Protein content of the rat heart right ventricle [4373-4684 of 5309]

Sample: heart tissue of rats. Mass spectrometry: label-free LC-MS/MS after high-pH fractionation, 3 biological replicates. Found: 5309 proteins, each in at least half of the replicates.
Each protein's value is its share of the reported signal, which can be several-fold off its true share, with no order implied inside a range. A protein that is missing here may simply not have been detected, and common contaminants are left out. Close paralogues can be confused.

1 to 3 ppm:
* achalasia, adrenocortical insufficiency, alacrimia (Aaas)
* aminoadipate-semialdehyde dehydrogenase-phosphopantetheinyl transferase (Aasdhppt)
* Protein ABHD1 (Abhd1)
* acyl-CoA binding domain containing 5 (Acbd5)
* Angiotensin-converting enzyme (Ace)
* acyl-CoA synthetase long-chain family member 5 (Acsl5)
* adenosine deaminase-like (Adal)
* latrophilin 2 (Adgrl2)
* amino-terminal enhancer of split (Aes)
* ArfGAP with GTPase domain, ankyrin repeat and PH domain 1 (Agap1)
* argonaute RISC catalytic component 3 (Ago3)
* AHNAK nucleoprotein 2 (Ahnak2)
* allograft inflammatory factor 1-like (Aif1l)
* A kinase (PRKA) anchor protein 7 (Akap7)
* A-kinase anchor protein 8 (Akap8)
* ALG5, dolichyl-phosphate beta-glucosyltransferase (Alg5)
* Polyunsaturated fatty acid lipoxygenase ALOX12 (Alox12)
* autocrine motility factor receptor, E3 ubiquitin protein ligase (Amfr)
* anaphase promoting complex subunit 1 (Anapc1)
* anaphase-promoting complex subunit 5 (Anapc5)
* angiogenin, ribonuclease, RNase A family, 5 (Ang2)
* ankyrin repeat and LEM domain containing 2 (Ankle2)
* ankyrin repeat domain 50 (Ankrd50)
* apolipoprotein L 11a (Apol11a)
* ADP-ribosylation factor related protein 1 (Arfrp1)
* arylsulfatase A (Arsa)
* ATPase, Na+/K+ transporting, beta 2 polypeptide (Atp1b2)
* ATPase, Ca++ transporting, type 2C, member 1 (Atp2c1)
* ATPase, aminophospholipid transporter (APLT), class I, type 8A, member 1 (Atp8a1)
* apoptosis, caspase activation inhibitor (Aven)
* Protein BUD31 homolog (Bud31)
* calcitonin receptor-like (Calcrl)
* calcium modulating ligand (Camlg)
* caspase 1 (Casp1)
* coiled-coil domain containing 12 (Ccdc12)
* cell division cycle 26 (Cdc26)
* cyclin-dependent kinase 6 (Cdk6)
* Uncharacterized protein (Cep170)
* Liver carboxylesterase 1F (Ces1f)
* chromosome alignment maintaining phosphoprotein 1 (Champ1)
* coiled-coil-helix-coiled-coil-helix domain containing 5 (Chchd5)
* conserved helix-loop-helix ubiquitous kinase (Chuk)
* C-type lectin domain family 14, member A (Clec14a)
* Cap-specific mRNA (nucleoside-2'-O-)-methyltransferase 1 (Cmtr1)
* CCR4-NOT transcription complex, subunit 3 (Cnot3)
* CCR4-NOT transcription complex, subunit 4 (Cnot4)
* cytochrome c oxidase assembly factor 4 (Coa4)
* COMM domain containing 6 (Commd6)
* coatomer protein complex, subunit zeta 2 (Copz2)
* copine VIII (Cpne8)
* cleavage and polyadenylation specific factor 1, 160kDa (Cpsf1)
* cleavage and polyadenylation specific factor 3, 73kDa (Cpsf3)
* Cyclic AMP-responsive element-binding protein 1 (Creb1)
* cytokine receptor-like factor 3 (Crlf3)
* crooked neck pre-mRNA splicing factor 1 (Crnkl1)
* cartilage-associated protein-like (Crtapl1)
* CREB regulated transcription coactivator 1 (Crtc1)
* Beta-crystallin B1 (Crybb1)
* Cleavage stimulation factor subunit 1 (Cstf1)
* CTD (carboxy-terminal domain, RNA polymerase II, polypeptide A) phosphatase, subunit 1 (Ctdp1)
* cullin 4B (Cul4b)
* Death-associated protein kinase 3 (Dapk3)
* DDHD domain containing 2 (Ddhd2)
* DDRGK domain containing 1 (Ddrgk1)
* DEAD (Asp-Glu-Ala-Asp) box polypeptide 20 (Ddx20)
* Sphingolipid delta(4)-desaturase DES1 (Degs1)
* DEAH (Asp-Glu-Ala-His) box polypeptide 32 (Dhx32)
* dematin actin binding protein (Dmtn)
* DnaJ homolog subfamily C member 16 (Dnajc16)
* docking protein 7 (Dok7)
* dolichyl-phosphate mannosyltransferase polypeptide 1, catalytic subunit (Dpm1)
* dipeptidylpeptidase 8 (Dpp8)
* Protein C-mannosyl-transferase DPY19L1 (Dpy19l1)
* Dr1-associated corepressor (Drap1)
* D-tyrosyl-tRNA deacylase 2 (Dtd2)
* dystrobrevin binding protein 1 (Dtnbp1)
* dual specificity phosphatase 28 (Dusp28)
* dynein light chain Tctex-type 1 (Dynlt1)
* ephrin B1 (Efnb1)
* Elongator complex protein 6 (Elp6)
* echinoderm microtubule associated protein like 4 (Eml4)
* Uncharacterized protein (ENSRNOG00000002130)
* Uncharacterized protein (ENSRNOG00000005920)
* rCG54286-like (ENSRNOG00000020628)
* Uncharacterized protein (ENSRNOG00000030177)
* Uncharacterized protein (ENSRNOG00000042996)
* protein disulfide-isomerase A5-like (ENSRNOG00000046127)
* Uncharacterized protein (ENSRNOG00000046513)
* Uncharacterized protein (ENSRNOG00000047535)
* down-regulator of transcription 1 (ENSRNOG00000048308)
* Uncharacterized protein (ENSRNOG00000050652)
* MORF4 family-associated protein 1 (ENSRNOG00000051317)
* enhancer of yellow 2 homolog (Drosophila) (Eny2)
* EGF domain-specific O-linked N-acetylglucosamine (GlcNAc) transferase (Eogt)
* EPH receptor B4 (Ephb4)
* exosome component 2 (Exosc2)
* exosome component 5 (Exosc5)
* Exosome complex component RRP45 (Exosc9)
* F11 receptor (F11r)
* Fas apoptotic inhibitory molecule 1 (Faim)
* family with sequence similarity 160, member B2 (Fam160b2)
* family with sequence similarity 3, member C (Fam3c)
* F-box and WD-40 domain protein 17 (Fbxw17)
* Flap endonuclease 1 (Fen1)
* fasciculation and elongation protein zeta 2 (zygin II) (Fez2)
* formin homology 2 domain containing 1 (Fhod1)
* factor interacting with PAPOLA and CPSF1 (Fip1l1)
* FK506 binding protein 7 (Fkbp7)
* fragile X mental retardation 1 (Fmr1)
* Protein farnesyltransferase subunit beta (Fntb)
* forkhead box K1 (Foxk1)
* glucosidase beta 2 (Gba2)
* gamma-glutamyl carboxylase (Ggcx)
* Geranylgeranyl pyrophosphate synthase (Ggps1)
* GTPase, IMAP family member 1 (Gimap1)
* galactosidase, alpha (Gla)
* solute carrier family 2 (facilitated glucose transporter), member 3 (GLUT3)
* guanine nucleotide binding protein (G protein), gamma 2 (Gng2)
* golgin A7 (Golga7)
* Glutathione S-transferase theta-1 (Gstt1)
* GTP binding protein 4 (Gtpbp4)
* hematopoietic cell specific Lyn substrate 1 (Hcls1)
* Histone deacetylase 1 (Hdac1)
* Protein HEXIM1 (Hexim1)
* homer homolog 2 (Drosophila) (Homer2)
* interferon-induced protein 35 (Ifi35)
* inhibitor of kappa light polypeptide gene enhancer in B-cells, kinase beta (Ikbkb)
* IMP1 inner mitochondrial membrane peptidase-like (S. cerevisiae) (Immp1l)
* inositol polyphosphate-5-phosphatase J (Inpp5j)
* IQ motif and Sec7 domain 1 (Iqsec1)
* integrin, alpha 9 (Itga9)
* inositol 1,4,5-trisphosphate receptor, type 1 (Itpr1)
* La ribonucleoprotein domain family, member 7 (Larp7)
* LEM domain containing 2 (Lemd2)
* TSEN34 tRNA splicing endonuclease subunit (LENG5)
* LETM1 domain containing 1 (Letmd1)
* LIM domain and actin binding 1 (Lima1)
* LIX1-like protein (Lix1l)
* lethal giant larvae homolog 1 (Drosophila) (Llgl1)
* lipase maturation factor 1 (Lmf1)
* hypothetical protein LOC690871 (LOC690871)
* Lysophosphatidic acid receptor 1 (Lpar1)
* leucine rich repeat containing 1 (Lrrc1)
* Leucine-rich repeat flightless-interacting protein 2 (Lrrfip2)
* leucine-rich single-pass membrane protein 1 (Lsmem1)
* listerin E3 ubiquitin protein ligase 1 (Ltn1)
* Melanoma-associated antigen D1 (Maged1)
* melanoma antigen, family D, 2 (Maged2)
* mannosidase, beta A, lysosomal (Manba)
* MAP kinase-activated protein kinase 3 (Mapkapk3)
* mannan-binding lectin serine peptidase 2 (Masp2)
* methyl-CpG binding domain protein 2 (Mbd2)
* Muscleblind-like protein 2 (Mbnl2)
* MCF.2 cell line derived transforming sequence-like (Mcf2l)
* major facilitator superfamily domain containing 6 (Mfsd6)
* mindbomb E3 ubiquitin protein ligase 2 (Mib2)
* mitochondrial calcium uptake 2 (Micu2)
* mitochondrial elongation factor 1 (Mief1)
* misshapen-like kinase 1 (Mink1)
* myeloid cell nuclear differentiation antigen (Mnda)
* multiple PDZ domain protein (Mpdz)
* myosin phosphatase Rho interacting protein (Mprip)
* mitochondrial ribosomal protein S18C (Mrps18c)
* Macrophage stimulating 1 (hepatocyte growth factor-like) (Mst1)
* methylenetetrahydrofolate reductase (NAD(P)H) (Mthfr)
* mitochondrial translational initiation factor 3 (Mtif3)
* myotubularin related protein 1 (Mtmr1)
* mitochondrial tRNA translation optimization 1 (Mto1)
* myosin VI (Myo6)
* Arylamine N-acetyltransferase 1 (Nat1)
* Neurochondrin (Ncdn)
* NCK adaptor protein 2 (Nck2)
* poliovirus receptor-related 2 (Nectin2)
* NHL repeat containing 3 (Nhlrc3)
* Nipped-B homolog (Drosophila) (Nipbl)
* nucleolar and coiled-body phosphoprotein 1 (Nolc1)
* NOP10 ribonucleoprotein (Nop10)
* COUP transcription factor 2 (Nr2f2)
* NudC domain containing 1 (Nudcd1)
* Oxidized purine nucleoside triphosphate hydrolase (Nudt1)
* nucleoporin NUP188 homolog (Nup188)
* Nuclear pore membrane glycoprotein 210 (Nup210)
* nucleoporin like 1 (Nup58)
* oculocerebrorenal syndrome of Lowe (Ocrl)
* oxoglutarate dehydrogenase-like (Ogdhl)
* oxidized low density lipoprotein (lectin-like) receptor 1 (Olr1)
* Platelet-activating factor acetylhydrolase IB subunit alpha1 (Pafah1b3)
* poly (A) polymerase alpha (Papola)
* 3-phosphoadenosine 5-phosphosulfate synthase 2 (Papss2)
* parkinson protein 2, E3 ubiquitin protein ligase (Park2)
* poly (ADP-ribose) polymerase family, member 10 (Parp10)
* procollagen C-endopeptidase enhancer (Pcolce)
* programmed cell death 2-like (Pdcd2l)
* Phosducin-like protein (Pdcl)
* protein disulfide isomerase family A, member 2 (Pdia2)
* PDZ domain containing 8 (Pdzd8)
* peroxisomal biogenesis factor 11 beta (Pex11b)
* peroxisomal biogenesis factor 16 (Pex16)
* phosphatidylinositol 4-kinase, catalytic, beta (Pi4kb)
* Type 2 phosphatidylinositol 4,5-bisphosphate 4-phosphatase (Pip4p2)
* phospholipase A2, group VI (cytosolic, calcium-independent) (Pla2g6)
* pleckstrin homology domain containing, family A member 5 (Plekha5)
* Pleiotropic regulator 1 (Plrg1)
* Plasmalemma vesicle-associated protein (Plvap)
* plexin A1 (Plxna1)
* polymerase (RNA) mitochondrial (DNA directed) (Polrmt)
* peptidylprolyl isomerase E (cyclophilin E) (Ppie)
* protein phosphatase 4, catalytic subunit (Ppp4c)
* protein phosphatase 4, regulatory subunit 2 (Ppp4r2)
* SMEK homolog 1, suppressor of mek1 (Dictyostelium) (Ppp4r3a)
* protein arginine methyltransferase 3 (Prmt3)
* protein arginine methyltransferase 10 (putative) (Prmt9)
* Mitochondrial ribonuclease P catalytic subunit (Prorp)
* Phosphatidylserine synthase 2 (Ptdss2)
* Tyrosine-protein phosphatase non-receptor type 9 (Ptpn9)
* pyrroline-5-carboxylate reductase family, member 2 (Pycr2)
* RAB27A, member RAS oncogene family (Rab27a)
* Rab-3A-interacting protein (Rab3ip)
* mRNA export factor (Rae1)
* Ral GTPase activating protein, alpha subunit 2 (catalytic) (Ralgapa2)
* RAN binding protein 9 (Ranbp9)
* RAS guanyl releasing protein 2 (calcium and DAG-regulated) (Rasgrp2)
* Ras association (RalGDS/AF-6) domain family member 3 (Rassf3)
* retinoblastoma binding protein 5 (Rbbp5)
* RNA-binding protein 10 (Rbm10)
* RNA binding motif protein 4 (Rbm4)
* RCC1 and BTB domain-containing protein 2 (Rcbtb2)
* rCG_21092
* Rieske (Fe-S) domain containing (Rfesd)
* Regulator of cell cycle RGCC (Rgcc)
* similar to RIKEN cDNA 2400010D15 (RGD1311805)
* similar to SAP18 (RGD1561590)
* translocase of inner mitochondrial membrane 17 homolog B (yeast) (RGD1561744)
* similar to RIKEN cDNA D230025D16Rik (RGD621098)
* repulsive guidance molecule family member A (Rgma)
* required for meiotic nuclear division 5 homolog A (S. cerevisiae) (Rmnd5a)
* E3 ubiquitin-protein ligase RING2 (Rnf2)
* ring finger protein 207 (Rnf207)
* Replication protein A 32 kDa subunit (Rpa2)
* replication protein A3 (Rpa3)
* VCP-interacting membrane protein (Selenos)
* sestrin 1 (Sesn1)
* senataxin (Setx)
* SWI5-dependent recombination repair 1 (Sfr1)
* SH3 and PX domains 2A (Sh3pxd2a)
* Leucine-rich repeat protein SHOC-2 (Shoc2)
* Tyrosine-protein phosphatase non-receptor type substrate 1 (Sirpa)
* solute carrier family 25 (pyrimidine nucleotide carrier ), member 36-like 1 (Slc25a36)
* solute carrier family 39 (zinc transporter), member 14 (Slc39a14)
* Large neutral amino acids transporter small subunit 1 (Slc7a5)
* SWI/SNF related, matrix associated, actin dependent regulator of chromatin, subfamily b, member 1 (Smarcb1)
* Smith-Magenis syndrome chromosome region, candidate 8 (Smcr8)
* SMG1 phosphatidylinositol 3-kinase-related kinase (Smg1)
* hypothetical protein LOC690806 (Smim13)
* Cyclic GMP-AMP phosphodiesterase SMPDL3A (Smpdl3a)
* U1 small nuclear ribonucleoprotein C (Snrpc)
* Extracellular superoxide dismutase [Cu-Zn] (Sod3)
* sortilin 1 (Sort1)
* spastin (Spast)
* secreted phosphoprotein 2 (Spp2)
* Sequestosome-1 (Sqstm1)
* SRSF protein kinase 2 (Srpk2)
* StAR-related lipid transfer (START) domain containing 10 (Stard10)
* signal transducer and activator of transcription 5A (Stat5a)
* starch binding domain 1 (Stbd1)
* serine/threonine kinase 25 (Stk25)
* oligonucleotide/oligosaccharide-binding fold containing 1 (Stn1)
* Syntaxin-binding protein 5 (Stxbp5)
* symplekin (Sympk)
* Synapsin-1 (Syn1)
* synaptotagmin-like 4 (Sytl4)
* TBC1 domain family, member 22a (Tbc1d22a)
* transducin (beta)-like 1 X-linked receptor 1 (Tbl1xr1)
* transcription factor B1, mitochondrial (Tfb1m)
* Transforming growth factor beta receptor type 3 (Tgfbr3)
* Tyrosine 3-monooxygenase (Th)
* THO complex 2 (Thoc2)
* THO complex subunit 6 homolog (Thoc6)
* THO complex 7 homolog (Drosophila) (Thoc7)
* transmembrane protein 159 (Tmem159)
* transmembrane protein 182 (Tmem182)
* tumor protein p53 inducible protein 11 (Tp53i11)
* Tp53rk binding protein (Tprkb)
* triggering receptor expressed on myeloid cells-like 1 (Treml1)
* tripartite motif-containing 7 (Trim7)
* TSC22 domain family, member 3 (Tsc22d3)
* tetraspanin 9 (Tspan9)
* TSR2, 20S rRNA accumulation, homolog (S. cerevisiae) (Tsr2)
* hypothetical protein LOC686179 (Ttc39c)
* ubiquitin-like 7 (Ubl7)
* uridine-cytidine kinase 1 (Uck1)
* UDP-glucose 6-dehydrogenase (Ugdh)
* Protein unc-45 homolog A (Unc45a)
* ubiquitin specific peptidase 46 (Usp46)
* ubiquitin specific peptidase 8 (Usp8)
* vesicle-associated membrane protein 5 (Vamp5)
* vezatin, adherens junctions transmembrane protein (Vezt)
* WD repeat and FYVE domain containing 1 (Wdfy1)
* WD repeat domain 5 (Wdr5)
* within bgcn homolog (Drosophila) (Wibg)
* WAS/WASL interacting protein family, member 1 (Wipf1)
* WD repeat domain phosphoinositide-interacting protein 2 (Wipi2)
* xin actin-binding repeat containing 2 (Xirp2)
* X-ray repair complementing defective repair in Chinese hamster cells 5 (Xrcc5)
* xylulokinase homolog (H. influenzae) (Xylb)
* YLP motif containing 1 (Ylpm1)
* zinc finger CCCH-type containing 7B (Zc3h7b)
* zinc finger, C3HC-type containing 1 (Zc3hc1)
* zinc finger protein 259 (Zfp259)
* zinc finger protein 37 (Zfp37)
* zinc finger protein 512 (Zfp512)
* Zinc finger protein 830 (Znf830)